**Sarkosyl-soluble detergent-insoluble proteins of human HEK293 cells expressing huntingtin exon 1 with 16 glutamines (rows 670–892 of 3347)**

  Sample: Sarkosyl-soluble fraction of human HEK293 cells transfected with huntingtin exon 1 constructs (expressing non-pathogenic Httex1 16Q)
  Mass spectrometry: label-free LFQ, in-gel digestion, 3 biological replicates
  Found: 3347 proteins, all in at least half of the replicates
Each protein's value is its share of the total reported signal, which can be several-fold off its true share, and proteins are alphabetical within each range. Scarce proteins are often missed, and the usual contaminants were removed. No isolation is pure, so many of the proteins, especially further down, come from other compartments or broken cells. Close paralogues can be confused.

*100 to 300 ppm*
gene,annotated_in
AAAS,nucleus and nuclear pore complex
ABT1,nucleus and nucleolus
ADD1,cytoplasm and cytoskeleton
ADNP,nucleus and chromosome
AHNAK,nucleus
AIMP1,nucleus and cytoplasm
AIMP2,cytoplasm and cytosol
APOBEC3C,nucleus and cytoplasm
AQR,nucleus and nucleoplasm
ARPC4,cytoplasm and cytoskeleton
ATAD2,nucleus
BPTF,cytoplasm and nucleus
C11orf98,
C5orf24,
CA1,cytoplasm
CBX8,nucleus
CCDC12,
CCDC137,chromosome
CCT4,cytoplasm and melanosome
CCT5,cytoplasm and cytoskeleton
CCT8,cytoplasm and cytoskeleton
CDCA8,nucleus and nucleolus
CHAMP1,nucleus and chromosome
CHTOP,nucleus and nucleolus
CKAP2,cytoplasm and cytoskeleton
CMAS,nucleus
CNOT9,nucleus and cytoplasm
COIL,nucleus and cajal body
CPSF2,nucleus
CPSF6,nucleus and nucleoplasm
CRNKL1,nucleus
CSNK2A2,nucleus and cytoplasm
CTBP1,cytoplasm and nucleus
CTCF,nucleus and nucleoplasm
CTNNA1,cytoplasm and cytoskeleton
CTNNBL1,nucleus and cytoplasm
CUL4B,cytoplasm and nucleus
CUSTOS,nucleus
CWC15,nucleus
CWC22,nucleus
DAD1,endoplasmic reticulum
DAPK3,nucleus and pml body
DDOST,endoplasmic reticulum
DDX39A,nucleus and cytoplasm
DDX46,nucleus and cajal body
DDX49,nucleus and nucleolus
DDX51,nucleus and nucleolus
DHX37,nucleus and nucleolus
DIDO1,cytoplasm and nucleus
DIMT1,nucleus and nucleoplasm
DMAP1,nucleus and cytoplasm
DNAJA3,mitochondrion and cytoplasm
EDC4,cytoplasm and p-body
EEF1B2,
EIF2A,
EIF2S2,cytoplasm and cytosol
EIF3G,cytoplasm and nucleus
EIF3H,cytoplasm
EIF4G2,
ELOA,nucleus
ERLIN2,endoplasmic reticulum
ESF1,nucleus and nucleolus
EXOSC1,nucleus and nucleolus
EXOSC2,cytoplasm and nucleus
EXOSC3,cytoplasm and nucleus
EXOSC8,cytoplasm and nucleus
FABP5,cytoplasm and nucleus
FAM98A,
FEN1,nucleus and nucleolus
FIP1L1,nucleus
FLOT1,cell membrane and endosome
FLOT2,cell membrane and membrane
FSAF1,chromosome and nucleus
FUBP1,nucleus
FXR1,cytoplasm and cytoplasmic ribonucleoprotein granule
GLYR1,nucleus and chromosome
GNAS,cell membrane
GNB2,cytoplasm and perinuclear region
GPATCH4,
GRB2,nucleus and cytoplasm
GRSF1,mitochondrion and cytoplasm
GTF3C1,nucleus
HDAC1,nucleus
HDGFL2,nucleus and cytoplasm
HELLS,nucleus
HMGB3,nucleus and chromosome
HNRNPH2,nucleus and nucleoplasm
HSP90AA1,nucleus and cytoplasm
HSPA14,cytoplasm and cytosol
IARS1,cytoplasm and cytosol
IGF2BP3,nucleus and cytoplasm
IMP3,nucleus and nucleolus
INCENP,nucleus and chromosome
KMT2A,nucleus
KNOP1,nucleus and nucleolus
KPNA4,cytoplasm and nucleus
LDHB,cytoplasm and mitochondrion
LIMA1,cytoplasm and cell junction
MAK16,nucleus and nucleolus
MARS1,cytoplasm and cytosol
MAZ,nucleus
MCM9,nucleus and chromosome
MECP2,nucleus
MFAP1,nucleus
MORF4L1,nucleus
MPG,cytoplasm and mitochondrion
MSH2,nucleus and chromosome
MTA1,nucleus and cytoplasm
MTDH,endoplasmic reticulum and nucleus
MYEF2,nucleus
MYL6,
MYO1C,cytoplasm and nucleus
NDC1,nucleus and nuclear pore complex
NOL8,nucleus and nucleolus
NOL9,nucleus and nucleolus
NOP53,nucleus and nucleolus
NTPCR,
NUDT16L1,nucleus
NUP188,nucleus and nuclear pore complex
NUP37,chromosome and centromere
NUP43,chromosome and centromere
NUP85,nucleus and nuclear pore complex
P4HB,endoplasmic reticulum and melanosome
PAK1IP1,nucleus and nucleolus
PCM1,cytoplasm and cytoskeleton
PDS5A,nucleus
PHB1,mitochondrion and nucleus
PHF3,
PKM,cytoplasm and nucleus
POGZ,nucleus and chromosome
POLE3,nucleus
POLR1B,nucleus and nucleolus
POLR1C,nucleus and nucleolus
POLR1G,nucleus and nucleolus
POLR2C,nucleus
POLR2D,nucleus
PPIG,nucleus
PPIH,nucleus and cytoplasm
PPP1CB,cytoplasm and nucleus
PPP1R10,nucleus and chromosome
PRDX1,cytoplasm and melanosome
PRPF38A,nucleus
PTBP3,
PURA,nucleus
PWP1,nucleus and nucleolus
QARS1,cytoplasm and cytosol
RAP1A,cell membrane and cytoplasm
RARS1,cytoplasm and cytosol
RBFOX2,nucleus and cytoplasm
RBM19,nucleus and nucleolus
RBM22,nucleus and cytoplasm
RBM42,nucleus and cytoplasm
RBM6,nucleus
REXO4,nucleus and nucleolus
RPA2,nucleus and pml body
RPF1,nucleus and nucleolus
RPL22L1,
RPN1,endoplasmic reticulum and melanosome
RPRD2,
RPS19BP1,nucleus and nucleolus
RPS27L,
RSF1,nucleus
S100A13,cytoplasm and secreted
SAMM50,mitochondrion and cytoplasm
SCAF11,nucleus
SCAF4,nucleus
SCRIB,cell membrane and cell junction
SDAD1,nucleus and nucleolus
SEC13,cytoplasmic vesicle and copii-coated vesicle membrane
SEC61B,endoplasmic reticulum
SEC61G,endoplasmic reticulum
SEH1L,chromosome and centromere
SERF2,
SF1,nucleus
SF3A2,nucleus
SHMT2,mitochondrion and cytoplasm
SLC25A6,mitochondrion and membrane
SMARCA1,nucleus and chromosome
SMARCE1,nucleus
SMCHD1,chromosome
SMNDC1,nucleus and cajal body
SMPD4,endoplasmic reticulum and Golgi
SSR4,endoplasmic reticulum
STIP1,cytoplasm and nucleus
STRBP,cytoplasm
SUPT4H1,nucleus
SUPT5H,nucleus
SURF6,nucleus and nucleoplasm
SYNE2,nucleus and sarcoplasmic reticulum membrane
TASOR,nucleus and chromosome
TBL2,
TCP1,cytoplasm and cytosol
THOC5,nucleus and cytoplasm
THYN1,nucleus
TMA16,nucleus
TMA7/TMA7B,
TP53BP1,nucleus and chromosome
TRIP12,nucleus and nucleoplasm
TRMT112,nucleus and nucleoplasm
UBAP2L,nucleus and chromosome
UBC,
USP7,nucleus and cytoplasm
UTP3,nucleus and nucleolus
VDAC2,mitochondrion and membrane
VIRMA,nucleus and nucleoplasm
WBP11,nucleus and cytoplasm
WDR33,nucleus
WDR6,cytoplasm
WTAP,nucleus and nucleoplasm
XAB2,nucleus
XPC,nucleus and chromosome
YEATS4,nucleus
YTHDC1,
YTHDF2,cytoplasm and cytosol
YWHAG,cytoplasm and cytosol
YWHAQ,cytoplasm
YY1,nucleus
ZC3H15,cytoplasm and nucleus
ZC3HAV1,cytoplasm and nucleus
ZNF207,nucleus and chromosome
ZNF24,nucleus
ZNF280C,nucleus
ZNF512,nucleus